**Proteins in supermeres from the conditioned medium of human DiFi colorectal cancer cells in 2D culture (rows 1–305 of 1525)**

Supermeres are the smallest class of non-vesicular extracellular nanoparticles described so far. They are recovered by ultracentrifuging at a very high force the medium that remains after vesicles and exomeres have been removed. Here they were purified from the serum-free conditioned medium of DiFi colorectal cancer cells grown on plates.

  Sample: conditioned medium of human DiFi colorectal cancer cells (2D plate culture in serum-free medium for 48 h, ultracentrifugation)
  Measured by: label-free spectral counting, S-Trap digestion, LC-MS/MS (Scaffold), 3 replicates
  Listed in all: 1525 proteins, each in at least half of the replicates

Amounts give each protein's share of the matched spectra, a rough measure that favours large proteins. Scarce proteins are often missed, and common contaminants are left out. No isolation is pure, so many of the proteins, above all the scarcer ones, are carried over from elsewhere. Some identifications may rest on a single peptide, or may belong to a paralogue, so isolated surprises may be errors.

| rank | symbol | protein | abundance (%) | usual location |
| --- | --- | --- | --- | --- |
| 1 | TGFBI | Transforming growth factor-beta-induced protein ig-h3 | 1.9 | secreted and extracellular space |
| 2 | ACTN4 | Alpha-actinin-4 | 1.3 | nucleus and cytoplasm |
| 3 | SPTAN1 | Spectrin alpha chain, non-erythrocytic 1 | 1.1 | cytoplasm and cytoskeleton |
| 4 | FLNB | Filamin-B | 1.1 | cytoplasm and cell cortex |
| 5 | HSP90AA1 | Heat shock protein HSP 90-alpha | 1 | nucleus and cytoplasm |
| 6 | SPTBN1 | Spectrin beta chain, non-erythrocytic 1 | 0.87 | cytoplasm and cytoskeleton |
| 7 | CDH17 | Cadherin-17 | 0.84 | cell membrane |
| 8 | HSP90AB1 | Heat shock protein HSP 90-beta | 0.83 | cytoplasm and melanosome |
| 9 | MYH9 | Myosin-9 | 0.8 | cytoplasm and cytoskeleton |
| 10 | ACTN1 | Alpha-actinin-1 | 0.75 | cytoplasm and cytoskeleton |
| 11 | FLNA | Filamin-A | 0.74 | cytoplasm and cell cortex |
| 12 | EEF2 | Elongation factor 2 | 0.71 | cytoplasm and nucleus |
| 13 | ENO1 | Alpha-enolase | 0.65 | cytoplasm and cell membrane |
| 14 | QSOX1 | Sulfhydryl oxidase 1 | 0.64 | Golgi and secreted |
| 15 | KRT8 | Keratin, type II cytoskeletal 8 | 0.63 | cytoplasm and nucleus |
| 16 | HSPA8 | Heat shock cognate 71 kDa protein | 0.62 | cytoplasm and melanosome |
| 17 | IQGAP1 | Ras GTPase-activating-like protein IQGAP1 | 0.62 | cell membrane and nucleus |
| 18 | EEF1A1 | Elongation factor 1-alpha 1 | 0.62 | cytoplasm and nucleus |
| 19 | GPI | Glucose-6-phosphate isomerase | 0.61 | cytoplasm and secreted |
| 20 | PLEC | Plectin | 0.59 | cytoplasm and cytoskeleton |
| 21 | LDHB | L-lactate dehydrogenase B chain | 0.58 | cytoplasm and mitochondrion |
| 22 | CTSD | Cathepsin D | 0.58 | lysosome and melanosome |
| 23 | PKM | Pyruvate kinase PKM | 0.56 | cytoplasm and nucleus |
| 24 | TKT | Transketolase | 0.55 |  |
| 25 | KRT18 | Keratin, type I cytoskeletal 18 | 0.52 | nucleus and cytoplasm |
| 26 | LDHA | L-lactate dehydrogenase A chain | 0.48 | cytoplasm |
| 27 | PCSK9 | Proprotein convertase subtilisin/kexin type 9 | 0.47 | cytoplasm and secreted |
| 28 | FASN | Fatty acid synthase | 0.46 | cytoplasm and melanosome |
| 29 | ALDH1A1 | Aldehyde dehydrogenase 1A1 | 0.45 | cytoplasm and cytosol |
| 30 | CLSTN1 | Calsyntenin-1 | 0.45 | postsynaptic cell membrane and endoplasmic reticulum |
| 31 | LCP1 | Plastin-2 | 0.44 | cytoplasm and cytoskeleton |
| 32 | GGH | Gamma-glutamyl hydrolase | 0.41 | secreted and extracellular space |
| 33 | ACTB | Actin, cytoplasmic 1 | 0.4 | cytoplasm and cytoskeleton |
| 34 | YWHAE | 14-3-3 protein epsilon | 0.38 | nucleus and cytoplasm |
| 35 | ALDOA | Fructose-bisphosphate aldolase A | 0.37 | cytoplasm and myofibril |
| 36 | CLTC | Clathrin heavy chain 1 | 0.37 | cytoplasmic vesicle membrane and membrane |
| 37 | GAPDH | Glyceraldehyde-3-phosphate dehydrogenase | 0.36 | cytoplasm and cytosol |
| 38 | TLN1 | Talin-1 | 0.36 | cell projection and ruffle membrane |
| 39 | MET | Hepatocyte growth factor receptor | 0.35 | membrane and secreted |
| 40 | PGK1 | Phosphoglycerate kinase 1 | 0.35 | cytoplasm and cytosol |
| 41 | EEF1G | Elongation factor 1-gamma | 0.35 |  |
| 42 | PDIA3 | Protein disulfide-isomerase A3 | 0.35 | endoplasmic reticulum and melanosome |
| 43 | YWHAZ | 14-3-3 protein zeta/delta | 0.35 | cytoplasm and melanosome |
| 44 | VCL | Vinculin | 0.33 | cell membrane and cell junction |
| 45 | UBA1 | Ubiquitin-like modifier-activating enzyme 1 | 0.32 | cytoplasm and mitochondrion |
| 46 | LGMN | Legumain | 0.32 | lysosome |
| 47 | SERPINE2 | Glia-derived nexin | 0.31 | secreted and extracellular space |
| 48 | CTSC | Dipeptidyl peptidase 1 | 0.3 | lysosome |
| 49 | GDI2 | Rab GDP dissociation inhibitor beta | 0.3 | cytoplasm and membrane |
| 50 | P4HB | Protein disulfide-isomerase | 0.3 | endoplasmic reticulum and melanosome |
| 51 | CLSTN2 | Calsyntenin-2 | 0.29 | postsynaptic cell membrane and endoplasmic reticulum |
| 52 | AHCY | Adenosylhomocysteinase | 0.29 | cytoplasm and melanosome |
| 53 | TFRC | Transferrin receptor protein 1 | 0.29 | cell membrane and melanosome |
| 54 | YWHAB | 14-3-3 protein beta/alpha | 0.29 | cytoplasm and melanosome |
| 55 | LMNA | Prelamin-A/C | 0.29 | nucleus and nucleoplasm |
| 56 | HSP90B1 | Endoplasmin | 0.28 | endoplasmic reticulum and sarcoplasmic reticulum lumen |
| 57 | COCH | Cochlin | 0.28 | secreted and extracellular space |
| 58 | HSPA1A | Heat shock 70 kDa protein 1A | 0.28 | cytoplasm and nucleus |
| 59 | HSPA5 | Endoplasmic reticulum chaperone BiP | 0.28 | endoplasmic reticulum and melanosome |
| 60 | NME2 | Nucleoside diphosphate kinase B | 0.28 | cytoplasm and cell projection |
| 61 | HSPH1 | Heat shock protein 105 kDa | 0.27 | cytoplasm |
| 62 | AOC1 | Diamine oxidase [copper-containing] | 0.27 | secreted and extracellular space |
| 63 | PDIA4 | Protein disulfide-isomerase A4 | 0.27 | endoplasmic reticulum and melanosome |
| 64 | PLOD3 | Multifunctional procollagen lysine hydroxylase and glycosyltransferase LH3 | 0.27 | rough endoplasmic reticulum and endoplasmic reticulum |
| 65 | APP | Amyloid-beta precursor protein | 0.27 | cell membrane and membrane |
| 66 | NUMA1 | Nuclear mitotic apparatus protein 1 | 0.27 | nucleus and nucleoplasm |
| 67 | KRT19 | Keratin, type I cytoskeletal 19 | 0.27 |  |
| 68 | NUCB1 | Nucleobindin-1 | 0.27 | Golgi and cytoplasm |
| 69 | IPO5 | Importin-5 | 0.27 | cytoplasm and nucleus |
| 70 | PNP | Purine nucleoside phosphorylase | 0.26 | cytoplasm |
| 71 | ECM1 | Extracellular matrix protein 1 | 0.25 | secreted and extracellular space |
| 72 | NCL | Nucleolin | 0.25 | nucleus and nucleolus |
| 73 | GANAB | Neutral alpha-glucosidase AB | 0.25 | endoplasmic reticulum and Golgi |
| 74 | MYH14 | Myosin-14 | 0.25 |  |
| 75 | PGD | 6-phosphogluconate dehydrogenase, decarboxylating | 0.24 | cytoplasm |
| 76 | LANCL2 | LanC-like protein 2 | 0.24 | nucleus and cytoplasm |
| 77 | SFN | 14-3-3 protein sigma | 0.24 | cytoplasm and nucleus |
| 78 | CLSTN3 | Calsyntenin-3 | 0.24 | postsynaptic cell membrane and endoplasmic reticulum |
| 79 | NPM1 | Nucleophosmin | 0.23 | nucleus and nucleolus |
| 80 | TPR | Nucleoprotein TPR | 0.23 | nucleus and nuclear pore complex |
| 81 | AGRN | Agrin | 0.23 | secreted and extracellular space |
| 82 | IDH1 | Isocitrate dehydrogenase [NADP] cytoplasmic | 0.23 | cytoplasm and cytosol |
| 83 | SELENBP1 | Methanethiol oxidase | 0.23 | nucleus and cytoplasm |
| 84 | TPI1 | Triosephosphate isomerase | 0.23 | cytoplasm |
| 85 | VIL1 | Villin-1 | 0.23 | cytoplasm and cytoskeleton |
| 86 | TUBB | Tubulin beta chain | 0.23 | cytoplasm and cytoskeleton |
| 87 | STIP1 | Stress-induced-phosphoprotein 1 | 0.22 | cytoplasm and nucleus |
| 88 | ILF2 | Interleukin enhancer-binding factor 2 | 0.22 | nucleus and nucleolus |
| 89 | HMGB1 | High mobility group protein B1 | 0.22 | nucleus and chromosome |
| 90 | PLS1 | Plastin-1 | 0.22 | cytoplasm and cell projection |
| 91 | VCP | Transitional endoplasmic reticulum ATPase | 0.22 | cytoplasm and cytosol |
| 92 | TUBB4B | Tubulin beta-4B chain | 0.22 | cytoplasm and cytoskeleton |
| 93 | YWHAQ | 14-3-3 protein theta | 0.21 | cytoplasm |
| 94 | XPO1 | Exportin-1 | 0.21 | cytoplasm and nucleus |
| 95 | DPP3 | Dipeptidyl peptidase 3 | 0.2 | cytoplasm and cytosol |
| 96 | THBS1 | Thrombospondin-1 | 0.2 | secreted and cell surface |
| 97 | YWHAG | 14-3-3 protein gamma | 0.2 | cytoplasm and cytosol |
| 98 | TPP1 | Tripeptidyl-peptidase 1 | 0.2 | lysosome and melanosome |
| 99 | ILF3 | Interleukin enhancer-binding factor 3 | 0.2 | nucleus and nucleolus |
| 100 | VPS35 | Vacuolar protein sorting-associated protein 35 | 0.2 | cytoplasm and membrane |
| 101 | CAP1 | Adenylyl cyclase-associated protein 1 | 0.2 | cell membrane |
| 102 | TARS1 | Threonine--tRNA ligase 1, cytoplasmic | 0.2 | cytoplasm |
| 103 | XRCC6 | X-ray repair cross-complementing protein 6 | 0.2 | nucleus and chromosome |
| 104 | CALR | Calreticulin | 0.2 | endoplasmic reticulum and cytoplasm |
| 105 | PA2G4 | Proliferation-associated protein 2G4 | 0.2 | cytoplasm and nucleus |
| 106 | LY75 | Lymphocyte antigen 75 | 0.2 | membrane |
| 107 | NME1 | Nucleoside diphosphate kinase A | 0.19 | cytoplasm and nucleus |
| 108 | KPNB1 | Importin subunit beta-1 | 0.19 | cytoplasm and nucleus |
| 109 | HEXA | Beta-hexosaminidase subunit alpha | 0.19 | lysosome |
| 110 | PGAM1 | Phosphoglycerate mutase 1 | 0.19 |  |
| 111 | TUBA1B | Tubulin alpha-1B chain | 0.19 | cytoplasm and cytoskeleton |
| 112 | TUBB4A | Tubulin beta-4A chain | 0.19 | cytoplasm and cytoskeleton |
| 113 | ST14 | Suppressor of tumorigenicity 14 protein | 0.19 | membrane |
| 114 | IPO7 | Importin-7 | 0.18 | cytoplasm and nucleus |
| 115 | JAG1 | Protein jagged-1 | 0.18 | membrane and cell membrane |
| 116 | CAND1 | Cullin-associated NEDD8-dissociated protein 1 | 0.18 | cytoplasm and nucleus |
| 117 | SNRNP200 | U5 small nuclear ribonucleoprotein 200 kDa helicase | 0.18 | nucleus |
| 118 | XRCC5 | X-ray repair cross-complementing protein 5 | 0.18 | nucleus and nucleolus |
| 119 | GSN | Gelsolin | 0.18 | cytoplasm and cytoskeleton |
| 120 | SET | Protein SET | 0.18 | cytoplasm and cytosol |
| 121 | TUBA1C | Tubulin alpha-1C chain | 0.18 | cytoplasm and cytoskeleton |
| 122 | EGFR | Epidermal growth factor receptor | 0.18 | cell membrane and endoplasmic reticulum |
| 123 | TRYP |  | 0.18 |  |
| 124 | GOT2 | Aspartate aminotransferase, mitochondrial | 0.18 | mitochondrion and cell membrane |
| 125 | HSPD1 | 60 kDa heat shock protein, mitochondrial | 0.18 | mitochondrion |
| 126 | RNPEP | Aminopeptidase B | 0.18 | secreted |
| 127 | DHX9 | ATP-dependent RNA helicase A | 0.17 | nucleus and nucleoplasm |
| 128 | DDB1 | DNA damage-binding protein 1 | 0.17 | cytoplasm and nucleus |
| 129 | ENO2 | Gamma-enolase | 0.17 | cytoplasm and cell membrane |
| 130 | KARS1 | Lysine--tRNA ligase | 0.17 | cytoplasm and cytosol |
| 131 | HSPA4 | Heat shock 70 kDa protein 4 | 0.17 | cytoplasm |
| 132 | CNDP2 | Cytosolic non-specific dipeptidase | 0.17 | cytoplasm |
| 133 | CSE1L | Exportin-2 | 0.17 | cytoplasm and nucleus |
| 134 | NPEPPS | Puromycin-sensitive aminopeptidase | 0.17 | cytoplasm and cytosol |
| 135 | PYGL | Glycogen phosphorylase, liver form | 0.17 | cytoplasm and cytosol |
| 136 | TUBA1A | Tubulin alpha-1A chain | 0.17 | cytoplasm and cytoskeleton |
| 137 | TPM4 | Tropomyosin alpha-4 chain | 0.17 | cytoplasm and cytoskeleton |
| 138 | CTSH | Pro-cathepsin H | 0.16 | lysosome |
| 139 | PYGB | Glycogen phosphorylase, brain form | 0.16 |  |
| 140 | SORD | Sorbitol dehydrogenase | 0.16 | mitochondrion and cell projection |
| 141 | PPIA | Peptidyl-prolyl cis-trans isomerase A | 0.16 | cytoplasm and secreted |
| 142 | TXNRD1 | Thioredoxin reductase 1, cytoplasmic | 0.16 | cytoplasm and nucleus |
| 143 | PLOD1 | Procollagen-lysine,2-oxoglutarate 5-dioxygenase 1 | 0.16 | rough endoplasmic reticulum membrane |
| 144 | CCT8 | T-complex protein 1 subunit theta | 0.16 | cytoplasm and cytoskeleton |
| 145 | PRDX1 | Peroxiredoxin-1 | 0.16 | cytoplasm and melanosome |
| 146 | PREP | Prolyl endopeptidase | 0.16 | cytoplasm |
| 147 | ACTC1 | Actin, alpha cardiac muscle 1 | 0.16 | cytoplasm and cytoskeleton |
| 148 | CAPN1 | Calpain-1 catalytic subunit | 0.15 | cytoplasm and cell membrane |
| 149 | SF3B3 | Splicing factor 3B subunit 3 | 0.15 | nucleus |
| 150 | YWHAH | 14-3-3 protein eta | 0.15 |  |
| 151 | MDH2 | Malate dehydrogenase, mitochondrial | 0.15 | mitochondrion |
| 152 | HSPG2 | Basement membrane-specific heparan sulfate proteoglycan core protein | 0.15 | secreted and extracellular space |
| 153 | SSB | Lupus La protein | 0.15 | nucleus |
| 154 | NAMPT | Nicotinamide phosphoribosyltransferase | 0.15 | nucleus and cytoplasm |
| 155 | PSAP | Prosaposin | 0.15 | lysosome and secreted |
| 156 | TUBA4A | Tubulin alpha-4A chain | 0.15 | cytoplasm and cytoskeleton |
| 157 | HEXB | Beta-hexosaminidase subunit beta | 0.15 | lysosome and cytoplasmic vesicle |
| 158 | SND1 | Staphylococcal nuclease domain-containing protein 1 | 0.15 | cytoplasm and nucleus |
| 159 | DAG1 | Dystroglycan 1 | 0.15 | secreted and extracellular space |
| 160 | LTA4H | Leukotriene A-4 hydrolase | 0.15 | cytoplasm |
| 161 | CTSA | Lysosomal protective protein | 0.15 | lysosome |
| 162 | ME1 | NADP-dependent malic enzyme | 0.14 | cytoplasm |
| 163 | USP14 | Ubiquitin carboxyl-terminal hydrolase 14 | 0.14 | cytoplasm and cell membrane |
| 164 | PTPRF | Receptor-type tyrosine-protein phosphatase F | 0.14 | membrane |
| 165 | AP1B1 | AP-1 complex subunit beta-1 | 0.14 | Golgi and cytoplasmic vesicle |
| 166 | PPA1 | Inorganic pyrophosphatase | 0.14 | cytoplasm |
| 167 | ACY1 | Aminoacylase-1 | 0.14 | cytoplasm |
| 168 | SERPINB1 | Leukocyte elastase inhibitor | 0.14 | secreted and cytoplasm |
| 169 | FABP1 | Fatty acid-binding protein, liver | 0.14 | cytoplasm |
| 170 | GALNT6 | Polypeptide N-acetylgalactosaminyltransferase 6 | 0.14 | Golgi |
| 171 | GARS1 | Glycine--tRNA ligase | 0.14 | cytoplasm and cell projection |
| 172 | DSG2 | Desmoglein-2 | 0.14 | cell membrane and cell junction |
| 173 | LAMB1 | Laminin subunit beta-1 | 0.14 | secreted and extracellular space |
| 174 | WDR1 | WD repeat-containing protein 1 | 0.14 | cytoplasm and cytoskeleton |
| 175 | CORO1B | Coronin-1B | 0.14 | cytoplasm and cytoskeleton |
| 176 | ALDOC | Fructose-bisphosphate aldolase C | 0.14 |  |
| 177 | HNRNPC | Heterogeneous nuclear ribonucleoproteins C1/C2 | 0.14 | nucleus |
| 178 | AKR1C3 | Aldo-keto reductase family 1 member C3 | 0.14 | cytoplasm |
| 179 | SEMA3A | Semaphorin-3A | 0.13 | secreted |
| 180 | PDIA6 | Protein disulfide-isomerase A6 | 0.13 | endoplasmic reticulum and cell membrane |
| 181 | GOT1 | Aspartate aminotransferase, cytoplasmic | 0.13 | cytoplasm |
| 182 | CCT7 | T-complex protein 1 subunit eta | 0.13 | cytoplasm |
| 183 | CCT2 | T-complex protein 1 subunit beta | 0.13 | cytoplasm |
| 184 | ACAA2 | 3-ketoacyl-CoA thiolase, mitochondrial | 0.13 | mitochondrion |
| 185 | PRDX2 | Peroxiredoxin-2 | 0.13 | cytoplasm |
| 186 | EPRS1 | Bifunctional glutamate/proline--tRNA ligase | 0.13 | cytoplasm and cytosol |
| 187 | NRP2 | Neuropilin-2 | 0.13 | membrane and secreted |
| 188 | PLXNB2 | Plexin-B2 | 0.13 | cell membrane |
| 189 | CORO1C | Coronin-1C | 0.13 | cell membrane and cell projection |
| 190 | PLS3 | Plastin-3 | 0.13 | cytoplasm |
| 191 | GAS6 | Growth arrest-specific protein 6 | 0.13 | secreted |
| 192 | OLA1 | Obg-like ATPase 1 | 0.13 | cytoplasm and nucleus |
| 193 | FKBP4 | Peptidyl-prolyl cis-trans isomerase FKBP4 | 0.13 | cytoplasm and cytosol |
| 194 | NIBAN2 | Protein Niban 2 | 0.13 | cytoplasm and cytosol |
| 195 | SPINT1 | Kunitz-type protease inhibitor 1 | 0.13 | secreted and cytoplasm |
| 196 | AP2B1 | AP-2 complex subunit beta | 0.13 | cell membrane and membrane |
| 197 | CFL1 | Cofilin-1 | 0.13 | nucleus and cytoplasm |
| 198 | H2BC4 | Histone H2B type 1-C/E/F/G/I | 0.13 | nucleus and chromosome |
| 199 | PDCD6IP | Programmed cell death 6-interacting protein | 0.13 | cytoplasm and cytosol |
| 200 | FAT1 | Protocadherin Fat 1 | 0.13 | cell membrane and nucleus |
| 201 | TPM3 | Tropomyosin alpha-3 chain | 0.12 | cytoplasm and cytoskeleton |
| 202 | NAPRT | Nicotinate phosphoribosyltransferase | 0.12 | cytoplasm and cytosol |
| 203 | H2BC21 | Histone H2B type 2-E | 0.12 | nucleus and chromosome |
| 204 | EEA1 | Early endosome antigen 1 | 0.12 | cytoplasm and early endosome membrane |
| 205 | PSME1 | Proteasome activator complex subunit 1 | 0.12 |  |
| 206 | PABPC1 | Polyadenylate-binding protein 1 | 0.12 | cytoplasm and stress granule |
| 207 | GDI1 | Rab GDP dissociation inhibitor alpha | 0.12 | cytoplasm and Golgi |
| 208 | VWA2 | von Willebrand factor A domain-containing protein 2 | 0.12 | secreted |
| 209 | ATIC | Bifunctional purine biosynthesis protein ATIC | 0.12 | cytoplasm and cytosol |
| 210 | POTEE | POTE ankyrin domain family member E | 0.12 |  |
| 211 | EIF3B | Eukaryotic translation initiation factor 3 subunit B | 0.12 | cytoplasm and stress granule |
| 212 | PPP2R1A | Serine/threonine-protein phosphatase 2A 65 kDa regulatory subunit A alpha isoform | 0.12 | cytoplasm and nucleus |
| 213 | STAG2 | Cohesin subunit SA-2 | 0.12 | nucleus and chromosome |
| 214 | CAPZB | F-actin-capping protein subunit beta | 0.12 | cytoplasm and cytoskeleton |
| 215 | NARS1 | Asparagine--tRNA ligase, cytoplasmic | 0.12 | cytoplasm |
| 216 | GSTP1 | Glutathione S-transferase P | 0.12 | cytoplasm and mitochondrion |
| 217 | MDH1 | Malate dehydrogenase, cytoplasmic | 0.12 | cytoplasm and cytosol |
| 218 | GSR | Glutathione reductase, mitochondrial | 0.12 | mitochondrion and cytoplasm |
| 219 | TPP2 | Tripeptidyl-peptidase 2 | 0.12 | cytoplasm and nucleus |
| 220 | PEPD | Xaa-Pro dipeptidase | 0.12 |  |
| 221 | EZR | Ezrin | 0.11 | apical cell membrane and cell projection |
| 222 | SMOC1 | SPARC-related modular calcium-binding protein 1 | 0.11 | secreted and extracellular space |
| 223 | PLTP | Phospholipid transfer protein | 0.11 | secreted and nucleus |
| 224 | DNAJB11 | DnaJ homolog subfamily B member 11 | 0.11 | endoplasmic reticulum |
| 225 | PAICS | Bifunctional phosphoribosylaminoimidazole carboxylase/phosphoribosylaminoimidazole succinocarboxamide synthetase | 0.11 |  |
| 226 | PTPRK | Receptor-type tyrosine-protein phosphatase kappa | 0.11 | cell junction and adherens junction |
| 227 | QPCT | Glutaminyl-peptide cyclotransferase | 0.11 | secreted |
| 228 | PSAT1 | Phosphoserine aminotransferase | 0.11 |  |
| 229 | DPYSL2 | Dihydropyrimidinase-related protein 2 | 0.11 | cytoplasm and cytosol |
| 230 | GLG1 | Golgi apparatus protein 1 | 0.11 | Golgi and cytoplasm |
| 231 | KIF5B | Kinesin-1 heavy chain | 0.11 | cytoplasm and cytoskeleton |
| 232 | TALDO1 | Transaldolase | 0.11 | nucleus and cytoplasm |
| 233 | IDE | Insulin-degrading enzyme | 0.11 | cytoplasm and cytosol |
| 234 | DNAJC3 | DnaJ homolog subfamily C member 3 | 0.11 | endoplasmic reticulum |
| 235 | CST3 | Cystatin-C | 0.11 | secreted |
| 236 | PSME2 | Proteasome activator complex subunit 2 | 0.11 |  |
| 237 | APEX1 | DNA repair nuclease/redox regulator APEX1 | 0.11 | nucleus and nucleolus |
| 238 | KTN1 | Kinectin | 0.11 | endoplasmic reticulum |
| 239 | HNRNPD | Heterogeneous nuclear ribonucleoprotein D0 | 0.11 | nucleus and cytoplasm |
| 240 | RNH1 | Ribonuclease inhibitor | 0.11 | cytoplasm and nucleus |
| 241 | NPNT | Nephronectin | 0.11 | secreted and extracellular space |
| 242 | SRPX2 | Sushi repeat-containing protein SRPX2 | 0.11 | secreted and cytoplasm |
| 243 | ANXA2 | Annexin A2 | 0.1 | secreted and extracellular space |
| 244 | GSS | Glutathione synthetase | 0.1 |  |
| 245 | KLK10 | Kallikrein-10 | 0.1 | secreted |
| 246 | XRN2 | 5'-3' exoribonuclease 2 | 0.1 | nucleus and nucleolus |
| 247 | EML4 | Echinoderm microtubule-associated protein-like 4 | 0.1 | cytoplasm and cytoskeleton |
| 248 | ACTR3 | Actin-related protein 3 | 0.1 | cytoplasm and cytoskeleton |
| 249 | CANT1 | Soluble calcium-activated nucleotidase 1 | 0.1 | endoplasmic reticulum and Golgi |
| 250 | SMC3 | Structural maintenance of chromosomes protein 3 | 0.1 | nucleus and chromosome |
| 251 | PRDX5 | Peroxiredoxin-5, mitochondrial | 0.1 | mitochondrion and cytoplasm |
| 252 | CLIC1 | Chloride intracellular channel protein 1 | 0.1 | nucleus and cytoplasm |
| 253 | CCT5 | T-complex protein 1 subunit epsilon | 0.1 | cytoplasm and cytoskeleton |
| 254 | LMNB1 | Lamin-B1 | 0.1 | nucleus |
| 255 | CCT6A | T-complex protein 1 subunit zeta | 0.099 | cytoplasm |
| 256 | PLCB3 | 1-phosphatidylinositol 4,5-bisphosphate phosphodiesterase beta-3 | 0.099 | cytoplasm and membrane |
| 257 | PSMD2 | 26S proteasome non-ATPase regulatory subunit 2 | 0.098 |  |
| 258 | SYNCRIP | Heterogeneous nuclear ribonucleoprotein Q | 0.098 | cytoplasm and microsome |
| 259 | LGALS4 | Galectin-4 | 0.098 |  |
| 260 | APLP2 | Amyloid beta precursor like protein 2 | 0.097 | cell membrane and nucleus |
| 261 | CCT4 | T-complex protein 1 subunit delta | 0.097 | cytoplasm and melanosome |
| 262 | RBBP7 | Histone-binding protein RBBP7 | 0.097 | nucleus |
| 263 | MGAT5 | Alpha-1,6-mannosylglycoprotein 6-beta-N-acetylglucosaminyltransferase A | 0.097 | Golgi and secreted |
| 264 | CCT3 | T-complex protein 1 subunit gamma | 0.097 | cytoplasm |
| 265 | PARK7 | Parkinson disease protein 7 | 0.096 | cell membrane and cytoplasm |
| 266 | DDX39B | Spliceosome RNA helicase DDX39B | 0.096 | nucleus and cytoplasm |
| 267 | FDPS | Farnesyl pyrophosphate synthase | 0.095 | cytoplasm |
| 268 | AIFM1 | Apoptosis-inducing factor 1, mitochondrial | 0.094 | mitochondrion and cytoplasm |
| 269 | IARS1 | Isoleucine--tRNA ligase, cytoplasmic | 0.093 | cytoplasm and cytosol |
| 270 | HNRNPR | Heterogeneous nuclear ribonucleoprotein R | 0.093 | nucleus and microsome |
| 271 | TCP1 | T-complex protein 1 subunit alpha | 0.092 | cytoplasm and cytosol |
| 272 | GRN | Progranulin | 0.092 | secreted and lysosome |
| 273 | COPB2 | Coatomer subunit beta' | 0.092 | cytoplasm and cytosol |
| 274 | RCC2 | Protein RCC2 | 0.092 | nucleus and nucleolus |
| 275 | IPO9 | Importin-9 | 0.091 | cytoplasm and nucleus |
| 276 | PEBP1 | Phosphatidylethanolamine-binding protein 1 | 0.091 | cytoplasm |
| 277 | CKMT1A | Creatine kinase U-type, mitochondrial | 0.091 | mitochondrion |
| 278 | RBBP4 | Histone-binding protein RBBP4 | 0.091 | nucleus and chromosome |
| 279 | AP1G1 | AP-1 complex subunit gamma-1 | 0.091 | Golgi and cytoplasmic vesicle |
| 280 | QARS1 | Glutamine--tRNA ligase | 0.09 | cytoplasm and cytosol |
| 281 | EXT2 | Exostosin-2 | 0.09 | Golgi and endoplasmic reticulum |
| 282 | LTBP1 | Latent-transforming growth factor beta-binding protein 1 | 0.09 | secreted and extracellular space |
| 283 | SERPINI1 | Neuroserpin | 0.09 | secreted and cytoplasmic vesicle |
| 284 | NAA25 | N-alpha-acetyltransferase 25, NatB auxiliary subunit | 0.09 | cytoplasm |
| 285 | CTSS | Cathepsin S | 0.089 | lysosome and secreted |
| 286 | USP7 | Ubiquitin carboxyl-terminal hydrolase 7 | 0.089 | nucleus and cytoplasm |
| 287 | HADH | Hydroxyacyl-coenzyme A dehydrogenase, mitochondrial | 0.089 | mitochondrion |
| 288 | UPF1 | Regulator of nonsense transcripts 1 | 0.089 | cytoplasm and p-body |
| 289 | UGDH | UDP-glucose 6-dehydrogenase | 0.089 |  |
| 290 | HK1 | Hexokinase-1 | 0.088 | mitochondrion and cytoplasm |
| 291 | LMAN2 | Vesicular integral-membrane protein VIP36 | 0.088 | endoplasmic reticulum and Golgi |
| 292 | PGM2 | Phosphopentomutase | 0.088 | cytoplasm and cytosol |
| 293 | CAPZA2 | F-actin-capping protein subunit alpha-2 | 0.088 |  |
| 294 | PFN1 | Profilin-1 | 0.087 | cytoplasm and cytoskeleton |
| 295 | TAGLN2 | Transgelin-2 | 0.087 |  |
| 296 | EXT1 | Exostosin-1 | 0.087 | Golgi and endoplasmic reticulum |
| 297 | RPLP0 | Large ribosomal subunit protein uL10 | 0.086 | nucleus and cytoplasm |
| 298 | GCLC | Glutamate--cysteine ligase catalytic subunit | 0.086 |  |
| 299 | LAMA5 | Laminin subunit alpha-5 | 0.086 | secreted and extracellular space |
| 300 | RRBP1 | Ribosome-binding protein 1 | 0.085 | endoplasmic reticulum |
| 301 | SERPINB5 | Serpin B5 | 0.085 | secreted and extracellular space |
| 302 | ERP44 | Endoplasmic reticulum resident protein 44 | 0.085 | endoplasmic reticulum |
| 303 | PCBP1 | Poly(rC)-binding protein 1 | 0.084 | nucleus and cytoplasm |
| 304 | RNASE1 | Ribonuclease pancreatic | 0.083 | secreted |
| 305 | PTBP1 | Polypyrimidine tract-binding protein 1 | 0.082 | nucleus |

TGFBI heads the list, and several glycolytic enzymes (ENO1, GPI, PKM, LDHA/B) rank near the top. These fit earlier descriptions of supermere cargo. Calsyntenin-1 and -2, PCSK9, QSOX1 and cathepsins are also prominent. Keratins 8 and 18 and the intestinal cadherin CDH17 reflect the epithelial colon origin of the cells.